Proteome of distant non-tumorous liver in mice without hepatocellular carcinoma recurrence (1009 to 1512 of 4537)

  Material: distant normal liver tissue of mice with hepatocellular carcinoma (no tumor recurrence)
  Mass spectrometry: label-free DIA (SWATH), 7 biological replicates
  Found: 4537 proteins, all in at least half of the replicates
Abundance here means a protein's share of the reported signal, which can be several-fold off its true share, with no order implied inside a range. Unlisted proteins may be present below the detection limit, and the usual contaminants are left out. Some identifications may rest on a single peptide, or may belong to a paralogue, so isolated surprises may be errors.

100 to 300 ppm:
  1600014C10Rik – RIKEN cDNA 1600014C10 gene
  A730089K16Rik – Uncharacterized protein
  Abcb11 – Bile salt export pump
  Abcb7 – Iron-sulfur clusters transporter ABCB7, mitochondrial
  Abce1 – ATP-binding cassette sub-family E member 1
  Abhd11 – sn-1-specific diacylglycerol lipase ABHD11
  Acacb – Acetyl-CoA carboxylase 2
  Acsm3 – Acyl-coenzyme A synthetase ACSM3, mitochondrial
  Acy1 – Aminoacylase-1
  Adsl – Adenylosuccinate lyase
  Afg3l2 – Mitochondrial inner membrane m-AAA protease component AFG3L2
  Afm – Afamin
  Afmid – Kynurenine formamidase
  Agmat – Guanidino acid hydrolase, mitochondrial
  Agpat3 – 1-acyl-sn-glycerol-3-phosphate acyltransferase gamma
  Ahnak – AHNAK nucleoprotein
  Aimp1 – Aminoacyl tRNA synthase complex-interacting multifunctional protein 1
  Akr1b1 – Aldo-keto reductase family 1 member B1
  Akr1b8 – Aldose reductase-related protein 2
  Alcam – CD166 antigen
  Aldh5a1 – Succinate-semialdehyde dehydrogenase, mitochondrial
  Amt – Aminomethyltransferase, mitochondrial
  Anpep – Aminopeptidase N
  Anxa2 – Annexin A2
  Ap1m1 – AP-1 complex subunit mu-1
  Ap2a2 – AP-2 complex subunit alpha-2
  Apmap – Adipocyte plasma membrane-associated protein
  Apob – Apolipoprotein B-100
  Apoh – Beta-2-glycoprotein 1
  Apon – Apolipoprotein N
  Apool – MICOS complex subunit Mic27
  Aqp8 – Aquaporin-8
  Arcn1 – Coatomer subunit delta
  Arf4 – ADP-ribosylation factor 4
  Arf6 – ADP-ribosylation factor 6
  Arfip1 – Arfaptin-1
  Arsb – Arylsulfatase B
  As3mt – Arsenite methyltransferase
  Asah1 – Acid ceramidase
  Asph – Aspartyl/asparaginyl beta-hydroxylase
  Atg3 – Ubiquitin-like-conjugating enzyme ATG3
  Atp5mk – ATP synthase F(0) complex subunit k, mitochondrial
  Atp6v0d1 – V-type proton ATPase subunit d 1
  Bckdhb – 2-oxoisovalerate dehydrogenase subunit beta, mitochondrial
  Bola1 – BolA-like protein 1
  Btf3l4 – Transcription factor BTF3 homolog 4
  Bzw1 – eIF5-mimic protein 2
  C2cd2 – C2 domain-containing protein 2
  C4b – Complement C4-B
  C6 – Complement component C6
  Cald1 – Caldesmon 1
  Calu – Calumenin
  Cap1 – Adenylyl cyclase-associated protein 1
  Caprin1 – Caprin-1
  Capza2 – F-actin-capping protein subunit alpha-2
  Carhsp1 – Calcium-regulated heat stable protein 1
  Ccdc47 – PAT complex subunit CCDC47
  Ccs – Copper chaperone for superoxide dismutase
  Cd2 – T-cell surface antigen CD2
  Cd9 – CD9 antigen
  Cdc37 – Hsp90 co-chaperone Cdc37
  Cdk5rap3 – CDK5 regulatory subunit-associated protein 3
  Cers2 – Ceramide synthase 2
  Ces1e – Carboxylesterase 1E
  Ces2c – Acylcarnitine hydrolase
  Ces2g – Carboxylic ester hydrolase (EC 3.1.1.-)
  Cfap74 – Cilia- and flagella-associated protein 74
  Cfb – Complement factor B
  Cfl2 – Cofilin-2
  Chchd2 – Coiled-coil-helix-coiled-coil-helix domain-containing protein 2
  Chchd3 – MICOS complex subunit Mic19
  Cisd2 – CDGSH iron-sulfur domain-containing protein 2
  Cldn3 – Claudin-3
  Clic1 – Chloride intracellular channel protein 1
  Clpp – ATP-dependent Clp protease proteolytic subunit, mitochondrial
  Cltb – Clathrin light chain
  Clu – Clusterin
  Cluh – Clustered mitochondria protein homolog
  Cobll1 – Cobl-like 1
  Commd3 – COMM domain-containing protein 3
  Coro1b – Coronin-1B
  Coro1c – Coronin-1C
  Cp – Ceruloplasmin
  Cpne3 – Copine-3
  Cpox – Oxygen-dependent coproporphyrinogen-III oxidase, mitochondrial
  Cpq – Carboxypeptidase Q
  Crip2 – Cysteine-rich protein 2
  Crkl – Crk-like protein
  Cse1l – Exportin-2
  Ctnnb1 – Catenin beta-1
  Ctnnd1 – Catenin delta 1
  Ctsb – Cathepsin B
  Cyp2c37 – Cytochrome P450 2C37
  Cyp2c68 – Cytochrome P450, family 2, subfamily c, polypeptide 68
  Cyp3a25 – Cytochrome P450 3A25
  Cyp4f14 – Leukotriene-B4 omega-hydroxylase 3
  Cyp4v2 – Cytochrome P450 4V2
  Cyp51a1 – Lanosterol 14-alpha demethylase
  Cyp8b1 – 7-alpha-hydroxycholest-4-en-3-one 12-alpha-hydroxylase
  Dctn2 – Dynactin subunit 2
  Ddc – Aromatic-L-amino-acid decarboxylase
  Ddx49 – Probable ATP-dependent RNA helicase DDX49
  Ddx5 – Probable ATP-dependent RNA helicase DDX5
  Dek – Protein DEK
  Dglucy – D-glutamate cyclase, mitochondrial
  Dhcr24 – Delta(24)-sterol reductase
  Dhcr7 – 7-dehydrocholesterol reductase
  Dhx15 – ATP-dependent RNA helicase DHX15
  Dnaja3 – DnaJ homolog subfamily A member 3, mitochondrial
  Dnajb11 – DnaJ homolog subfamily B member 11
  Dnm1l – Dynamin-1-like protein
  Dnm2 – Dynamin-2
  Dpp7 – Dipeptidyl peptidase 2
  Edf1 – Endothelial differentiation-related factor 1
  Eea1 – Early endosome antigen 1
  Eif2a – Eukaryotic translation initiation factor 2A
  Eif3a – Eukaryotic translation initiation factor 3 subunit A
  Eif3c – Eukaryotic translation initiation factor 3 subunit C
  Eif3d – Eukaryotic translation initiation factor 3 subunit D
  Eif3e – Eukaryotic translation initiation factor 3 subunit E
  Eif3f – Eukaryotic translation initiation factor 3 subunit F
  Eif3h – Eukaryotic translation initiation factor 3 subunit H
  Eif3j1 – Eukaryotic translation initiation factor 3 subunit J-A
  Eif4a2 – Eukaryotic initiation factor 4A-II
  Eif4e – Eukaryotic translation initiation factor 4E
  Eif4g1 – Eukaryotic translation initiation factor 4, gamma 1
  Eif4h – Eukaryotic translation initiation factor 4H
  Eif5 – Eukaryotic translation initiation factor 5
  Elavl1 – ELAV-like protein 1
  Elob – Elongin-B
  Emc1 – ER membrane protein complex subunit 1
  Enpep – Glutamyl aminopeptidase
  Entpd5 – Ectonucleoside triphosphate diphosphohydrolase 5
  Erap1 – Endoplasmic reticulum aminopeptidase 1
  Ergic1 – Endoplasmic reticulum-Golgi intermediate compartment protein 1
  F2 – Prothrombin
  Faah – Fatty-acid amide hydrolase 1
  Fahd1 – Oxaloacetate tautomerase FAHD1, mitochondrial
  Fahd2a – Oxaloacetate tautomerase Fahd2a, mitochondrial
  Fam136a – Protein FAM136A
  Farsa – Phenylalanine--tRNA ligase alpha subunit
  Farsb – Phenylalanine--tRNA ligase beta subunit
  Fbl – rRNA 2'-O-methyltransferase fibrillarin
  Fech – Ferrochelatase, mitochondrial
  Fggy – FGGY carbohydrate kinase domain-containing protein
  Fhip2a – FHF complex subunit HOOK interacting protein 2A
  Fis1 – Mitochondrial fission 1 protein
  Fitm2 – Acyl-coenzyme A diphosphatase FITM2
  Fkbp11 – Peptidyl-prolyl cis-trans isomerase FKBP11
  Flna – Filamin-A
  Fn1 – Fibronectin
  Fth1 – Ferritin heavy chain
  Ftl1 – Ferritin light chain 1
  Fxn – Frataxin, mitochondrial
  Gaa – Lysosomal alpha-glucosidase
  gag – Truncated gag-pol polyprotein
  Gars1 – Glycine--tRNA ligase
  Gart – Trifunctional purine biosynthetic protein adenosine-3
  Gbp1 – Guanylate-binding protein 1
  Get3 – ATPase GET3
  Gfus – GDP-L-fucose synthase
  Gjb1 – Gap junction beta-1 protein
  Glrx – Glutaredoxin-1
  Glrx3 – Glutaredoxin-3
  Glrx5 – Glutaredoxin-related protein 5, mitochondrial
  Gls2 – Glutaminase liver isoform, mitochondrial
  Glyctk – Glycerate kinase (EC 2.7.1.31)
  Gm2a – Ganglioside GM2 activator
  Gmfb – Glia maturation factor beta
  Gmppb – Mannose-1-phosphate guanylyltransferase catalytic subunit beta
  Gmps – GMP synthase [glutamine-hydrolyzing]
  Gna11 – Guanine nucleotide-binding protein subunit alpha-11
  Gng12 – Guanine nucleotide-binding protein G(I)/G(S)/G(O) subunit gamma-12
  Golga1 – Golgin subfamily A member 1
  Gpd1l – Glycerol-3-phosphate dehydrogenase 1-like protein
  Gphn – Gephyrin
  Gspt1 – Eukaryotic peptide chain release factor GTP-binding subunit ERF3A
  Gstm7 – Glutathione S-transferase Mu 7
  Hacd3 – Very-long-chain (3R)-3-hydroxyacyl-CoA dehydratase 3
  Hars2 – Histidine--tRNA ligase, mitochondrial
  Has1 – Hyaluronan synthase 1
  Hbb-b2 – Hemoglobin subunit beta-2
  Hdhd3 – Haloacid dehalogenase-like hydrolase domain-containing protein 3
  Hk1 – Hexokinase-1
  Hmbs – Porphobilinogen deaminase
  Hmgb1 – High mobility group protein B1
  Hmgn5 – High mobility group nucleosome-binding domain-containing protein 5
  Hnrnpab – Heterogeneous nuclear ribonucleoprotein A/B
  Hnrnpf – Heterogeneous nuclear ribonucleoprotein F
  Hprt1 – Hypoxanthine-guanine phosphoribosyltransferase
  Hsd17b11 – Estradiol 17-beta-dehydrogenase 11
  Hsd17b8 – (3R)-3-hydroxyacyl-CoA dehydrogenase
  Hspa1b – Heat shock 70 kDa protein 1B
  Iars1 – Isoleucine--tRNA ligase, cytoplasmic
  Ide – Insulin-degrading enzyme
  Idi1 – Isopentenyl-diphosphate Delta-isomerase 1
  Ifitm3 – Interferon-induced transmembrane protein 3
  Ighg2b – Immunoglobulin heavy constant gamma 2B
  Inpp1 – Inositol polyphosphate 1-phosphatase
  Iqgap1 – Ras GTPase-activating-like protein IQGAP1
  Irgm1 – Immunity-related GTPase family M protein 1
  Isoc1 – Isochorismatase domain-containing protein 1
  Isoc2a – Isochorismatase domain-containing protein 2A
  Itih2 – Inter-alpha-trypsin inhibitor heavy chain H2
  Itih4 – Inter alpha-trypsin inhibitor, heavy chain 4
  Itpa – Inosine triphosphate pyrophosphatase
  Iyd – Iodotyrosine deiodinase 1
  Kars1 – Lysine--tRNA ligase
  Khdrbs1 – KH domain-containing, RNA-binding, signal transduction-associated protein 1
  Kif13b – Kinesin family member 13B
  Kpna3 – Importin subunit alpha-4
  Krt19 – Keratin, type I cytoskeletal 19
  L2hgdh – L-2-hydroxyglutarate dehydrogenase, mitochondrial
  Lactb – Serine beta-lactamase-like protein LACTB, mitochondrial
  Lgmn – Legumain
  Lonp2 – Lon protease homolog 2, peroxisomal
  Lrp1 – Prolow-density lipoprotein receptor-related protein 1
  Lta4h – Leukotriene A-4 hydrolase
  Lypla2 – Acyl-protein thioesterase 2
  M6pr – Cation-dependent mannose-6-phosphate receptor
  Macf1 – Microtubule-actin cross-linking factor 1, isoforms 6/7
  Manf – Mesencephalic astrocyte-derived neurotrophic factor
  Map2k2 – Dual specificity mitogen-activated protein kinase kinase 2
  Map4 – Microtubule-associated protein 4
  Mars1 – Methionine--tRNA ligase, cytoplasmic
  Mbl2 – Mannose-binding protein C
  Mccc2 – Methylcrotonoyl-CoA carboxylase beta chain, mitochondrial
  Mcts1 – Malignant T-cell-amplified sequence 1
  Mecr – Enoyl-[acyl-carrier-protein] reductase, mitochondrial
  Mia2 – Melanoma inhibitory activity protein 2
  Mix23 – Protein MIX23
  Mlec – Malectin
  Mlycd – Malonyl-CoA decarboxylase, mitochondrial
  Mocs1 – Molybdenum cofactor biosynthesis protein 1
  Mpdu1 – Mannose-P-dolichol utilization defect 1 protein
  Mrc1 – Macrophage mannose receptor 1
  Mrpl12 – Large ribosomal subunit protein bL12m
  Mrpl47 – Large ribosomal subunit protein uL29m
  Msn – Moesin
  Mtx1 – Metaxin-1 (Mitochondrial outer membrane import complex protein 1)
  Mycbp – c-Myc-binding protein
  Mydgf – Myeloid-derived growth factor
  Myl1 – Myosin light chain 1/3, skeletal muscle isoform
  Myl12b – Myosin regulatory light chain 12B
  Myo1b – Unconventional myosin-Ib
  Myo1c – Unconventional myosin-Ic
  Nars1 – Asparagine--tRNA ligase, cytoplasmic
  Ncln – BOS complex subunit NCLN
  Ndufb10 – NADH dehydrogenase [ubiquinone] 1 beta subcomplex subunit 10
  Ndufb4 – NADH dehydrogenase [ubiquinone] 1 beta subcomplex subunit 4
  Ndufv3 – NADH:ubiquinone oxidoreductase core subunit V3
  Nhlrc3 – NHL repeat-containing protein 3
  Nhp2 – H/ACA ribonucleoprotein complex subunit 2
  Nipsnap3b – Protein NipSnap homolog 3B
  Nit1 – Deaminated glutathione amidase
  Nmral1 – NmrA-like family domain-containing protein 1
  Nmt1 – Glycylpeptide N-tetradecanoyltransferase 1
  Nono – Non-POU domain-containing octamer-binding protein
  Nop56 – Nucleolar protein 56
  Nsfl1c – NSFL1 cofactor p47
  Nsun2 – RNA cytosine C(5)-methyltransferase NSUN2
  Nucb1 – Nucleobindin-1
  Nudt12 – NAD-capped RNA hydrolase NUDT12
  Nudt19 – Acyl-coenzyme A diphosphatase NUDT19
  Nutf2 – Nuclear transport factor 2
  Oaz2 – Ornithine decarboxylase antizyme 2
  Ola1 – Obg-like ATPase 1
  Opa1 – OPA1, mitochondrial dynamin like GTPase
  Osbpl1a – Oxysterol-binding protein-related protein 1
  Oxsm – 3-oxoacyl-[acyl-carrier-protein] synthase, mitochondrial
  Pacsin2 – Protein kinase C and casein kinase substrate in neurons protein 2
  Pals2 – Membrane protein, palmitoylated 6 (MAGUK p55 subfamily member 6)
  Pcbd2 – 4a-hydroxytetrahydrobiopterin dehydratase (EC 4.2.1.96)
  Pctp – Phosphatidylcholine transfer protein
  Pdcd4 – Programmed cell death protein 4
  Pdxk – Pyridoxal kinase
  Pdzk1 – PDZ domain containing 1
  Pex11a – Peroxisomal membrane protein 11A
  Pex14 – Peroxisomal membrane protein PEX14
  Pfkfb1 – 6-phosphofructo-2-kinase/fructose-2,6-bisphosphatase 1
  Pgm3 – Phosphoacetylglucosamine mutase
  Pgp – Glycerol-3-phosphate phosphatase
  Pgrmc2 – Membrane-associated progesterone receptor component 2
  Pigr – Polymeric immunoglobulin receptor
  Pitpnb – Phosphatidylinositol transfer protein beta isoform
  Pkm – Pyruvate kinase PKM
  Plec – Plectin
  Pm20d1 – N-fatty-acyl-amino acid synthase/hydrolase PM20D1
  Pon3 – Serum paraoxonase/lactonase 3
  Ppa2 – Inorganic pyrophosphatase 2, mitochondrial
  Ppcs – Phosphopantothenate--cysteine ligase
  Ppp2cb – Serine/threonine-protein phosphatase 2A catalytic subunit beta isoform
  Prelp – Prolargin
  Prep – Prolyl endopeptidase
  Prkaca – cAMP-dependent protein kinase catalytic subunit alpha
  Prkar2a – cAMP-dependent protein kinase type II-alpha regulatory subunit
  Prpf19 – Pre-mRNA-processing factor 19
  Prpf40a – Pre-mRNA-processing factor 40 homolog A
  Prpsap1 – Phosphoribosyl pyrophosphate synthase-associated protein 1
  Prrc1 – Protein PRRC1
  Prxl2a – Peroxiredoxin-like 2A
  Psap – Prosaposin
  Psmb2 – Proteasome subunit beta type-2
  Psmb5 – Proteasome subunit beta type-5
  Psmb9 – Proteasome subunit beta
  Psmd1 – 26S proteasome non-ATPase regulatory subunit 1
  Psmd12 – 26S proteasome non-ATPase regulatory subunit 12
  Psmd3 – 26S proteasome non-ATPase regulatory subunit 3
  Psmd5 – 26S proteasome non-ATPase regulatory subunit 5
  Psmd6 – 26S proteasome non-ATPase regulatory subunit 6
  Psmd7 – 26S proteasome non-ATPase regulatory subunit 7
  Psmd9 – 26S proteasome non-ATPase regulatory subunit 9
  Ptges3 – Prostaglandin E synthase 3
  Ptgr2 – Prostaglandin reductase 2
  Ptgr3 – Prostaglandin reductase-3
  Pts – 6-pyruvoyl tetrahydrobiopterin synthase
  Pygb – Glycogen phosphorylase, brain form
  Rab10 – Ras-related protein Rab-10
  Rab5c – Ras-related protein Rab-5C
  Rab6a – Ras-related protein Rab-6A
  Rab8a – Ras-related protein Rab-8A
  Rab9a – Ras-related protein Rab-9A
  Rbbp9 – Serine hydrolase RBBP9
  Rbp1 – Retinol-binding protein 1
  Rmdn3 – Regulator of microtubule dynamics protein 3
  Romo1 – Reactive oxygen species modulator 1
  Rpl10 – Large ribosomal subunit protein uL16
  Rps21 – Small ribosomal subunit protein eS21
  Rps29 – Small ribosomal subunit protein uS14
  Rsu1 – Ras suppressor protein 1
  Rtcb – RNA-splicing ligase RtcB homolog
  Rtn3 – Reticulon-3
  RTRAF – RNA transcription, translation and transport factor protein
  S100a13 – Protein S100-A13
  Sacm1l – Phosphatidylinositol-3-phosphatase SAC1
  Samhd1 – Deoxynucleoside triphosphate triphosphohydrolase SAMHD1
  Sarnp – SAP domain-containing ribonucleoprotein
  Sc5d – Lathosterol oxidase
  Scarb1 – Scavenger receptor class B member 1
  Scarb2 – Lysosome membrane protein 2
  Scpep1 – Retinoid-inducible serine carboxypeptidase
  Scrn2 – Secernin-2
  Sdhd – Succinate dehydrogenase [ubiquinone] cytochrome b small subunit, mitochondrial
  Sec11a – Signal peptidase complex catalytic subunit SEC11A
  Selenoo – Protein adenylyltransferase SelO, mitochondrial
  Septin11 – Septin-11
  Septin2 – Septin-2
  Septin7 – Septin-7
  Septin9 – Septin-9
  Serping1 – Plasma protease C1 inhibitor
  Sfxn1 – Sideroflexin-1
  Shpk – Sedoheptulokinase
  Slc22a1 – Solute carrier family 22 member 1
  Slc25a42 – Mitochondrial coenzyme A transporter SLC25A42
  Slc2a2 – Solute carrier family 2, facilitated glucose transporter member 2
  Slc35a3 – Solute carrier family 35 (UDP-N-acetylglucosamine (UDP-GlcNAc) transporter), member 3
  Slco2b1 – Solute carrier organic anion transporter family member 2B1
  Snrnp70 – U1 small nuclear ribonucleoprotein 70 kDa
  Snrpb – Small nuclear ribonucleoprotein-associated protein B
  Snrpd2 – Small nuclear ribonucleoprotein Sm D2
  Snrpd3 – Small nuclear ribonucleoprotein Sm D3
  Snrpe – Small nuclear ribonucleoprotein E
  Snu13 – NHP2-like protein 1
  Snx2 – Sorting nexin-2
  Snx3 – Sorting nexin-3
  Snx5 – Sorting nexin-5
  Soat2 – Sterol O-acyltransferase 2
  Spcs3 – Signal peptidase complex subunit 3
  Sptbn2 – Spectrin beta chain
  Srm – Spermidine synthase
  Srp54 – Signal recognition particle subunit SRP54
  Srpra – Signal recognition particle receptor subunit alpha
  Srprb – Signal recognition particle receptor subunit beta
  Srrt – Serrate RNA effector molecule homolog
  Srsf1 – Serine/arginine-rich splicing factor 1
  Srsf3 – Serine/arginine-rich splicing factor 3
  Srsf7 – Serine/arginine-rich splicing factor 7
  Ssb – Lupus La protein homolog
  Stat1 – Signal transducer and activator of transcription
  Steap4 – Metalloreductase STEAP4
  Stom – Stomatin
  Stoml2 – Stomatin-like protein 2, mitochondrial
  Sts – Steryl-sulfatase
  Sumo2 – Small ubiquitin-related modifier 2
  Surf6 – Surfeit locus protein 6
  Tardbp – TAR DNA-binding protein 43
  Tcerg1 – Transcription elongation regulator 1
  Tdo2 – Tryptophan 2,3-dioxygenase
  Tet1 – Methylcytosine dioxygenase TET1
  Tfg – PB1 domain-containing protein
  Thrsp – Thyroid hormone-inducible hepatic protein
  Timm44 – Mitochondrial import inner membrane translocase subunit TIM44
  Timm8b – Mitochondrial import inner membrane translocase subunit Tim8 B
  Tm9sf4 – Transmembrane 9 superfamily member 4
  Tmed10 – Transmembrane emp24 domain-containing protein 10
  Tmed2 – Transmembrane emp24 domain-containing protein 2
  Tmed9 – Transmembrane emp24 domain-containing protein 9
  Tmem214 – Transmembrane protein 214
  Tmem254 – Transmembrane protein 254
  Tmem258 – Dolichyl-diphosphooligosaccharide--protein glycosyltransferase subunit TMEM258
  Tmem33 – Transmembrane protein 33
  Tpm4 – Tropomyosin alpha-4 chain
  Tpp1 – Tripeptidyl-peptidase 1
  Tpp2 – tripeptidyl-peptidase II (EC 3.4.14.10)
  Tra2b – Transformer-2 protein homolog beta
  Trim32 – E3 ubiquitin-protein ligase TRIM32
  Tsfm – Elongation factor Ts, mitochondrial
  Ttpa – Alpha-tocopherol transfer protein
  Twf1 – Twinfilin-1
  Txndc12 – Thioredoxin domain-containing protein 12
  U2af1 – Splicing factor U2AF 35 kDa subunit
  Ubqln1 – Ubiquilin-1
  Ufc1 – Ubiquitin-fold modifier-conjugating enzyme 1
  Ufsp2 – Ufm1-specific protease 2
  Uggt1 – UDP-glucose:glycoprotein glucosyltransferase 1
  Ugt1a5 – UDP-glucuronosyltransferase (EC 2.4.1.17)
  Ugt1a6 – UDP-glucuronosyltransferase 1A6
  Ugt2b35 – UDP-glucuronosyltransferase (EC 2.4.1.17)
  Umps – Uridine 5'-monophosphate synthase
  Urad – 2-oxo-4-hydroxy-4-carboxy-5-ureidoimidazoline decarboxylase
  Urod – Uroporphyrinogen decarboxylase
  Uso1 – General vesicular transport factor p115
  Usp10 – Ubiquitin carboxyl-terminal hydrolase 10
  Usp9x – Ubiquitin carboxyl-terminal hydrolase 9X
  Vars1 – Valine--tRNA ligase
  Vps26a – Vacuolar protein sorting-associated protein 26A
  Vps29 – Vacuolar protein sorting-associated protein 29
  Vwa5a – von Willebrand factor A domain-containing protein 5A
  Vwa8 – von Willebrand factor A domain-containing protein 8
  Wars1 – Tryptophan--tRNA ligase, cytoplasmic
  Yars1 – Tyrosine--tRNA ligase, cytoplasmic
  Ybx1 – Y-box-binding protein 1
  Ykt6 – Synaptobrevin homolog YKT6
  Ywhah – 14-3-3 protein eta

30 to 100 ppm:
  Abcg2 – Broad substrate specificity ATP-binding cassette transporter ABCG2
  Actn1 – Actinin, alpha 1 (Alpha actinin 1a)
  Adrm1 – Proteasomal ubiquitin receptor ADRM1
  Apex1 – DNA repair nuclease/redox regulator APEX1
  Apoc2 – Apolipoprotein C-II
  Asgr2 – Asialoglycoprotein receptor 2
  Atp6v1a – V-type proton ATPase catalytic subunit A
  Cars1 – Cysteine--tRNA ligase, cytoplasmic
  Cavin2 – Caveolae-associated protein 2
  Cope – Coatomer subunit epsilon
  Creg1 – Protein CREG1
  Ctsc – Dipeptidyl peptidase 1
  Cyp7b1 – Cytochrome P450 7B1
  Dhrs7 – Dehydrogenase/reductase SDR family member 7
  Dhx9 – RNA helicase (EC 3.6.4.13) (DEAH box protein 9) (Nuclear DNA helicase II)
  Ehd1 – EH domain-containing protein 1
  Eif2s2 – Eukaryotic translation initiation factor 2 subunit 2
  Eps8l2 – Epidermal growth factor receptor kinase substrate 8-like protein 2
  Etf1 – Eukaryotic peptide chain release factor subunit 1
  Faf2 – FAS-associated factor 2
  Fdxr – NADPH:adrenodoxin oxidoreductase, mitochondrial
  Fus – RNA-binding protein FUS
  Galt – Galactose-1-phosphate uridylyltransferase
  Gcat – 2-amino-3-ketobutyrate coenzyme A ligase, mitochondrial
  Ggcx – Vitamin K-dependent gamma-carboxylase
  H2-D1 – H-2 class I histocompatibility antigen, D-B alpha chain
  Hpgd – 15-hydroxyprostaglandin dehydrogenase [NAD(+)]
  Hykk – Hydroxylysine kinase
  Ighg – Ig gamma-2A chain C region, A allele
  Ik – Protein Red
  Khsrp – Far upstream element-binding protein 2
  Lrpap1 – Alpha-2-macroglobulin receptor-associated protein
  Mrps16 – Small ribosomal subunit protein bS16m
  Naga – Alpha-N-acetylgalactosaminidase
  Nat2 – Arylamine N-acetyltransferase 2
  Otub1 – Ubiquitin thioesterase OTUB1
  Oxsr1 – Serine/threonine-protein kinase OSR1
  Paqr9 – Membrane progesterone receptor epsilon
  Pdk1 – [Pyruvate dehydrogenase (acetyl-transferring)] kinase isozyme 1, mitochondrial
  Pdlim5 – PDZ and LIM domain protein 5
  Pfdn6 – Prefoldin subunit 6
  Picalm – Phosphatidylinositol-binding clathrin assembly protein
  Pik3ap1 – Phosphoinositide 3-kinase adapter protein 1
  Pmpca – Mitochondrial-processing peptidase subunit alpha
  Poldip2 – Polymerase delta-interacting protein 2
  Prodh2 – Hydroxyproline dehydrogenase
  Psmd4 – Proteasome (prosome, macropain) 26S subunit, non-ATPase, 4
  Qars1 – Glutamine--tRNA ligase
  Rala – Ras-related protein Ral-A
  Rhot1 – Mitochondrial Rho GTPase 1
  Rps24 – Small ribosomal subunit protein eS24
  S100a6 – Protein S100-A6
  Samm50 – Sorting and assembly machinery component 50 homolog
  Sbds – Ribosome maturation protein SBDS
  Serpinf2 – Alpha-2-antiplasmin
  Slc16a10 – Monocarboxylate transporter 10
  Slc26a1 – Sulfate anion transporter 1
  Snx12 – Sorting nexin-12
  Spcs1 – Signal peptidase complex subunit 1 (Microsomal signal peptidase 12 kDa subunit)
  Ssr3 – Translocon-associated protein subunit gamma
  Sult1b1 – Sulfotransferase 1B1
  Sult2a2 – Sulfotransferase 2A2
  Tcea1 – Transcription elongation factor A protein 1
  Timm23 – Mitochondrial import inner membrane translocase subunit Tim23
  Tmem126a – Transmembrane protein 126A
  Top1 – DNA topoisomerase 1
  Trim28 – Transcription intermediary factor 1-beta
  Ube2k – Ubiquitin-conjugating enzyme E2 K
  Upb1 – Beta-ureidopropionase
  Vtn – Vitronectin